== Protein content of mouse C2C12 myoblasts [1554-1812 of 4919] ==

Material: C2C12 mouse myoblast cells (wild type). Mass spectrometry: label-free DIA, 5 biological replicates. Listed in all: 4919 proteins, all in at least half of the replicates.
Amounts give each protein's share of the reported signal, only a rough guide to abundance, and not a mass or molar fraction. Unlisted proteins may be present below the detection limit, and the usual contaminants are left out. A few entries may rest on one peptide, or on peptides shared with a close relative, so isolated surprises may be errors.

Dnajc10 (DnaJ homolog subfamily C member 10): 67 ppm; Pxn (Paxillin): 67 ppm; Hspa14 (Heat shock 70 kDa protein 14): 67 ppm; Adpgk (ADP-dependent glucokinase): 66 ppm; Acsf2 (Medium-chain acyl-CoA ligase ACSF2, mitochondrial): 66 ppm; Vwa8 (von Willebrand factor A domain-containing protein 8): 66 ppm; Ogt (UDP-N-acetylglucosamine--peptide N-acetylglucosaminyltransferase 110 kDa subunit): 66 ppm; Slc6a6 (Sodium- and chloride-dependent taurine transporter): 66 ppm; Dnph1 (5-hydroxymethyl-dUMP N-hydrolase): 66 ppm; H2ac21 (Histone H2A type 2-B): 66 ppm; Crabp2 (Cellular retinoic acid-binding protein 2): 66 ppm; Strn3 (Striatin-3): 66 ppm; Npc1 (NPC intracellular cholesterol transporter 1): 66 ppm; Egfr (Epidermal growth factor receptor): 66 ppm; Srprb (Signal recognition particle receptor subunit beta): 66 ppm; Nae1 (NEDD8-activating enzyme E1 regulatory subunit): 65 ppm; Hook3 (Protein Hook homolog 3): 65 ppm; Psip1 (PC4 and SFRS1-interacting protein): 65 ppm; Cdc23 (Cell division cycle protein 23 homolog): 65 ppm; Snrnp40 (U5 small nuclear ribonucleoprotein 40 kDa protein): 65 ppm; Lss (Lanosterol synthase): 65 ppm; Ctbp1 (C-terminal-binding protein 1): 65 ppm; Eif2b4 (Translation initiation factor eIF2B subunit delta): 65 ppm; Unc45a (Protein unc-45 homolog A): 65 ppm; Tom1 (Target of Myb1 membrane trafficking protein): 65 ppm; Aldh3a2 (Aldehyde dehydrogenase family 3 member A2): 65 ppm; Mrps16 (Small ribosomal subunit protein bS16m): 65 ppm.
Brox (BRO1 domain-containing protein BROX): 65 ppm; Utp14a (U3 small nucleolar RNA-associated protein 14 homolog A): 65 ppm; Smc3 (Structural maintenance of chromosomes protein 3): 65 ppm; Tubg1 (Tubulin gamma-1 chain): 64 ppm; Gamt (Guanidinoacetate N-methyltransferase): 64 ppm; Birc6 (Dual E2 ubiquitin-conjugating enzyme/E3 ubiquitin-protein ligase BIRC6): 64 ppm; Sec22b (Vesicle-trafficking protein SEC22b): 64 ppm; Pfn2 (Profilin-2): 64 ppm; Wipi2 (WD repeat domain phosphoinositide-interacting protein 2): 64 ppm; Lypla2 (Acyl-protein thioesterase 2): 64 ppm; Nup98 (Nuclear pore complex protein Nup98-Nup96): 63 ppm; Sar1b (Small COPII coat GTPase SAR1B): 63 ppm; Utrn (Utrophin): 63 ppm; Elac2 (Zinc phosphodiesterase ELAC protein 2): 63 ppm; Nradd (Death domain-containing membrane protein NRADD): 63 ppm; Actn3 (Alpha-actinin-3): 63 ppm; Exoc1 (Exocyst complex component 1): 63 ppm; Ndufa10 (NADH dehydrogenase [ubiquinone] 1 alpha subcomplex subunit 10, mitochondrial): 63 ppm; Txlna (Alpha-taxilin): 63 ppm; Snx4 (Sorting nexin-4): 63 ppm; Ankfy1 (Rabankyrin-5): 63 ppm; Nol11 (Nucleolar protein 11): 63 ppm; Epdr1 (Mammalian ependymin-related protein 1): 63 ppm; Tmed2 (Transmembrane emp24 domain-containing protein 2): 63 ppm; Polr2e (DNA-directed RNA polymerases I, II, and III subunit RPABC1): 62 ppm; Lin7c (Protein lin-7 homolog C): 62 ppm; Marcksl1 (MARCKS-related protein): 62 ppm.
Pura (Transcriptional activator protein Pur-alpha): 62 ppm; Ube2d1 (Ubiquitin-conjugating enzyme E2 D1): 62 ppm; Kpna1 (Importin subunit alpha-5): 62 ppm; Ist1 (IST1 homolog): 62 ppm; Mrpl14 (Large ribosomal subunit protein uL14m): 62 ppm; Las1l (Ribosomal biogenesis protein LAS1L): 62 ppm; Ccar2 (Cell cycle and apoptosis regulator protein 2): 62 ppm; Mcts1 (Malignant T-cell-amplified sequence 1): 62 ppm; Mrps22 (Small ribosomal subunit protein mS22): 62 ppm; Hnrnpa0 (Heterogeneous nuclear ribonucleoprotein A0): 62 ppm; Hspg2 (Perlecan (heparan sulfate proteoglycan 2)): 62 ppm; Polr2k (DNA-directed RNA polymerases I, II, and III subunit RPABC4): 62 ppm; Ctps2 (CTP synthase 2): 62 ppm; Cdc25a (M-phase inducer phosphatase 1): 62 ppm; Tmed10 (Transmembrane emp24 domain-containing protein 10): 62 ppm; Fam91a1 (Protein FAM91A1): 62 ppm; Dglucy (D-glutamate cyclase, mitochondrial): 62 ppm; Msh6 (DNA mismatch repair protein Msh6): 62 ppm; Ppp1r18 (Phostensin): 62 ppm; Rfc4 (Replication factor C subunit 4): 62 ppm; Pcm1 (Pericentriolar material 1 protein): 62 ppm; Hexb (Beta-hexosaminidase subunit beta): 62 ppm; Cask (Peripheral plasma membrane protein CASK): 61 ppm; Abi1 (Abl interactor 1): 61 ppm, detected in 4 of 5; Xrcc6 (X-ray repair cross-complementing protein 6): 61 ppm; Tcof1 (Treacle protein): 61 ppm; Rfc3 (Replication factor C subunit 3): 61 ppm.
Arpc5l (Actin-related protein 2/3 complex subunit 5-like protein): 61 ppm; Vps36 (Vacuolar protein-sorting-associated protein 36): 61 ppm; Cfdp1 (Craniofacial development protein 1): 61 ppm; Btf3 (Transcription factor BTF3): 61 ppm; Fam114a1 (Protein Noxp20): 61 ppm; Pdk3 ([Pyruvate dehydrogenase (acetyl-transferring)] kinase isozyme 3, mitochondrial): 61 ppm; Mrpl38 (Large ribosomal subunit protein mL38): 61 ppm; Rimoc1 (RAB7A-interacting MON1-CCZ1 complex subunit 1): 61 ppm; Bax (Apoptosis regulator BAX): 61 ppm, detected in 3 of 5; Vps37b (Vacuolar protein sorting-associated protein 37B): 61 ppm; Mlec (Malectin): 61 ppm; Cox17 (Cytochrome c oxidase copper chaperone): 61 ppm; Slc12a4 (Solute carrier family 12 member 4): 61 ppm; Nub1 (NEDD8 ultimate buster 1): 61 ppm; Cbx5 (Chromobox protein homolog 5): 61 ppm; Sf3b4 (Splicing factor 3B subunit 4): 61 ppm; Cd151 (CD151 antigen): 61 ppm; Septin8 (Septin-8): 61 ppm; Ap3d1 (AP-3 complex subunit delta-1): 61 ppm; Pes1 (Pescadillo homolog): 61 ppm; Mlkl (Mixed lineage kinase domain-like protein): 61 ppm; Xpo5 (Exportin-5): 61 ppm; Raph1 (Ras association (RalGDS/AF-6) and pleckstrin homology domains 1): 61 ppm; Tgm2 (Protein-glutamine gamma-glutamyltransferase 2): 60 ppm; Lgmn (Legumain): 60 ppm; Nagk (N-acetyl-D-glucosamine kinase): 60 ppm; Smarca4 (SWI/SNF-related matrix-associated actin-dependent regulator of chromatin subfamily A member 4): 60 ppm.
Plekha2 (Pleckstrin homology domain-containing family A member 2): 60 ppm; Ufl1 (E3 UFM1-protein ligase 1): 60 ppm; Ptgr3 (Prostaglandin reductase-3): 60 ppm; Echdc1 (Ethylmalonyl-CoA decarboxylase): 60 ppm; Apoo (MICOS complex subunit Mic26): 60 ppm; Iah1 (Isoamyl acetate-hydrolyzing esterase 1 homolog): 60 ppm; Snap29 (Synaptosomal-associated protein 29): 60 ppm; Alg2 (Alpha-1,3/1,6-mannosyltransferase ALG2): 60 ppm; Ciapin1 (Anamorsin): 60 ppm; Osbpl9 (Oxysterol-binding protein-related protein 9): 60 ppm; Hspa2 (Heat shock-related 70 kDa protein 2): 60 ppm; Ptbp2 (Polypyrimidine tract-binding protein 2): 60 ppm; Erlin2 (Erlin-2): 60 ppm; Sec61a1 (Protein transport protein Sec61 subunit alpha isoform 1): 60 ppm; Rrp1b (Ribosomal RNA processing protein 1 homolog B): 60 ppm; Scaf8 (SR-related and CTD-associated factor 8): 60 ppm; Arhgef7 (Rho guanine nucleotide exchange factor 7): 60 ppm; Fbxw10 (F-box/WD repeat-containing protein 10): 60 ppm; Prkaa1 (5'-AMP-activated protein kinase catalytic subunit alpha-1): 60 ppm; Acyp1 (Acylphosphatase-1): 60 ppm; Ddah1 (N(G),N(G)-dimethylarginine dimethylaminohydrolase 1): 60 ppm; Tes (Testin): 60 ppm, detected in 3 of 5; Pgpep1 (Pyroglutamyl-peptidase 1): 60 ppm; Rufy1 (RUN and FYVE domain-containing protein 1): 59 ppm; Tm9sf4 (Transmembrane 9 superfamily member 4): 59 ppm; Gne (Bifunctional UDP-N-acetylglucosamine 2-epimerase/N-acetylmannosamine kinase): 59 ppm; Cryz (Quinone oxidoreductase): 59 ppm.
Dsp (Desmoplakin): 59 ppm; P3h1 (Prolyl 3-hydroxylase 1): 59 ppm; Lmo7 (LIM domain only 7): 59 ppm; Gclc (Glutamate--cysteine ligase catalytic subunit): 59 ppm; Hnrnpul2 (Heterogeneous nuclear ribonucleoprotein U-like protein 2): 59 ppm; Fermt2 (Fermitin family homolog 2): 59 ppm; Mrpl37 (Large ribosomal subunit protein mL37): 59 ppm; Cpt2 (Carnitine O-palmitoyltransferase 2, mitochondrial): 58 ppm; Vps13c (Intermembrane lipid transfer protein VPS13C): 58 ppm; Zranb2 (Zinc finger Ran-binding domain-containing protein 2): 58 ppm; Gatd3 (Glutamine amidotransferase-like class 1 domain-containing protein 3, mitochondrial): 58 ppm; Rfc2 (Replication factor C subunit 2): 58 ppm; Psme3ip1 (PSME3-interacting protein): 58 ppm; Prkag1 (5'-AMP-activated protein kinase subunit gamma-1): 58 ppm; Vma21 (Vacuolar ATPase assembly integral membrane protein Vma21): 58 ppm; Ndufb1 (NADH dehydrogenase [ubiquinone] 1 beta subcomplex subunit 1): 58 ppm; Col4a1 (Collagen alpha-1(IV) chain): 58 ppm; Chmp1a (Charged multivesicular body protein 1a): 58 ppm; Hexa (Beta-hexosaminidase subunit alpha): 58 ppm; Mtdh (Protein LYRIC): 58 ppm; Lbr (Delta(14)-sterol reductase LBR): 58 ppm; Rfc5 (Replication factor C subunit 5): 58 ppm; Fis1 (Mitochondrial fission 1 protein): 58 ppm; Sorcs2 (VPS10 domain-containing receptor SorCS2): 57 ppm; Rbpms2 (RNA-binding protein with multiple splicing 2): 57 ppm; Or4a15 (Olfactory receptor): 57 ppm; Pola2 (DNA polymerase alpha subunit B): 57 ppm.
Nup50 (Nuclear pore complex protein Nup50): 57 ppm; Dpm1 (Dolichol-phosphate mannosyltransferase subunit 1): 57 ppm; Gsk3b (Glycogen synthase kinase-3 beta): 57 ppm; Gnao1 (Guanine nucleotide-binding protein G(o) subunit alpha): 57 ppm; Yipf4 (Protein YIPF4): 57 ppm; F11r (Junctional adhesion molecule A): 57 ppm; Glb1 (Beta-galactosidase): 57 ppm; Kif2a (Kinesin-like protein KIF2A): 57 ppm; Vbp1 (Prefoldin subunit 3): 57 ppm; Washc2 (WASH complex subunit 2): 57 ppm; Ubap2 (Ubiquitin-associated protein 2): 57 ppm; Dpp9 (Dipeptidyl peptidase 9): 57 ppm; Mrfap1 (MORF4 family-associated protein 1): 57 ppm; Trnt1 (CCA tRNA nucleotidyltransferase 1, mitochondrial): 57 ppm; Suox (Sulfite oxidase, mitochondrial): 56 ppm; Cmbl (Carboxymethylenebutenolidase homolog): 56 ppm; Atp2c1 (Calcium-transporting ATPase type 2C member 1): 56 ppm; Bola2 (BolA-like protein 2): 56 ppm; Gtf2f1 (General transcription factor IIF subunit 1): 56 ppm; Slc25a1 (Tricarboxylate transport protein, mitochondrial): 56 ppm; Acbd3 (Golgi resident protein GCP60): 56 ppm; Hdgfl2 (Hepatoma-derived growth factor-related protein 2): 56 ppm; Lamtor2 (Ragulator complex protein LAMTOR2): 56 ppm; Pnpt1 (Polyribonucleotide nucleotidyltransferase 1, mitochondrial): 56 ppm; Cyrib (CYFIP-related Rac1 interactor B): 56 ppm; Gbf1 (Golgi-specific brefeldin A-resistance guanine nucleotide exchange factor 1): 56 ppm; Emc2 (ER membrane protein complex subunit 2): 56 ppm.
Prune2 (Protein prune homolog 2): 55 ppm; Fads2 (Acyl-CoA 6-desaturase): 55 ppm; Numa1 (Nuclear mitotic apparatus protein 1): 55 ppm; Srpra (Signal recognition particle receptor subunit alpha): 55 ppm; Ptpn23 (Tyrosine-protein phosphatase non-receptor type 23): 55 ppm; Sh3kbp1 (SH3 domain-containing kinase-binding protein 1): 55 ppm; Aqp1 (Aquaporin-1): 55 ppm; Hspa1b (Heat shock 70 kDa protein 1B): 55 ppm, detected in 3 of 5; Pdxk (Pyridoxal kinase): 55 ppm; Osgep (tRNA N6-adenosine threonylcarbamoyltransferase): 55 ppm; Mrpl58 (Large ribosomal subunit protein mL62): 55 ppm; Nbas (Neuroblastoma amplified sequence): 55 ppm; Picalm (Phosphatidylinositol-binding clathrin assembly protein): 55 ppm; Lgals9 (Galectin-9): 55 ppm; Gng5 (Guanine nucleotide-binding protein G(I)/G(S)/G(O) subunit gamma-5): 55 ppm; Gadd45gip1 (Large ribosomal subunit protein mL64): 55 ppm; Hs1bp3 (HCLS1-binding protein 3): 55 ppm; Trip10 (Cdc42-interacting protein 4): 55 ppm; Peak1 (Inactive tyrosine-protein kinase PEAK1): 55 ppm; Map1lc3b (Microtubule-associated protein 1 light chain 3 beta): 55 ppm, detected in 3 of 5; Slc7a5 (Large neutral amino acids transporter small subunit 1): 55 ppm; Ppp4r1 (Serine/threonine-protein phosphatase 4 regulatory subunit 1): 55 ppm; Raver1 (Ribonucleoprotein PTB-binding 1): 55 ppm; Necap2 (Adaptin ear-binding coat-associated protein 2): 55 ppm; Ptpn11 (Tyrosine-protein phosphatase non-receptor type 11): 55 ppm; Tbrg4 (FAST kinase domain-containing protein 4): 54 ppm; Eci2 (Enoyl-CoA delta isomerase 2): 54 ppm.
Ghitm (Growth hormone-inducible transmembrane protein): 54 ppm; Alg13 (UDP-N-acetylglucosamine transferase subunit ALG13): 54 ppm, detected in 3 of 5; Cpd (Carboxypeptidase D): 54 ppm; Ndufs7 (NADH dehydrogenase [ubiquinone] iron-sulfur protein 7, mitochondrial): 54 ppm; Cbr2 (Carbonyl reductase [NADPH] 2): 54 ppm; Ago2 (Protein argonaute-2): 54 ppm; Hat1 (Histone acetyltransferase type B catalytic subunit): 54 ppm; Erlec1 (Endoplasmic reticulum lectin 1): 54 ppm; Hbs1l (HBS1-like protein): 54 ppm; Mfsd1 (Lysosomal dipeptide transporter MFSD1): 54 ppm; Ptcd3 (Small ribosomal subunit protein mS39): 54 ppm; Ly6e (Lymphocyte antigen 6E): 54 ppm; Dnajc9 (DnaJ homolog subfamily C member 9): 54 ppm; Ndufb4 (NADH dehydrogenase [ubiquinone] 1 beta subcomplex subunit 4): 54 ppm; Polr1a (DNA-directed RNA polymerase I subunit RPA1): 54 ppm; Zmpste24 (CAAX prenyl protease 1 homolog): 53 ppm; Ppm1a (Protein phosphatase 1A): 53 ppm; Baiap2l1 (BAR/IMD domain-containing adapter protein 2-like 1): 53 ppm; Smarcb1 (SWI/SNF-related matrix-associated actin-dependent regulator of chromatin subfamily B member 1): 53 ppm; Mrps6 (Small ribosomal subunit protein bS6m): 53 ppm; Fam98b (Protein FAM98B): 53 ppm; Gcsh (Glycine cleavage system H protein, mitochondrial): 53 ppm; Prpf4 (U4/U6 small nuclear ribonucleoprotein Prp4): 53 ppm; Sf3b6 (Splicing factor 3B subunit 6): 53 ppm; Fbxo6 (F-box only protein 6): 53 ppm; Snrpb2 (U2 small nuclear ribonucleoprotein B''): 53 ppm; Mrpl4 (Large ribosomal subunit protein uL4m): 53 ppm.
Smchd1 (Structural maintenance of chromosomes flexible hinge domain-containing protein 1): 53 ppm; Jpt1 (Jupiter microtubule associated homolog 1): 53 ppm; Poldip2 (Polymerase delta-interacting protein 2): 53 ppm; Spart (Spartin): 53 ppm; Rbms1 (RNA binding motif, single stranded interacting protein 1): 52 ppm; Kif2c (Kinesin-like protein KIF2C): 52 ppm; Lama5 (Laminin subunit alpha-5): 52 ppm; Nmral1 (NmrA-like family domain-containing protein 1): 52 ppm; Ube3a (Ubiquitin-protein ligase E3A): 52 ppm; Tomm5 (Mitochondrial import receptor subunit TOM5 homolog): 52 ppm; Acadsb (Short/branched chain specific acyl-CoA dehydrogenase, mitochondrial): 52 ppm; Pitpnb (Phosphatidylinositol transfer protein beta isoform): 52 ppm; Usf2 (Upstream stimulatory factor 2): 52 ppm; Chmp2a (Charged multivesicular body protein 2a): 52 ppm; Arhgef12 (Rho guanine nucleotide exchange factor 12): 52 ppm; Prkd3 (Serine/threonine-protein kinase D3): 52 ppm.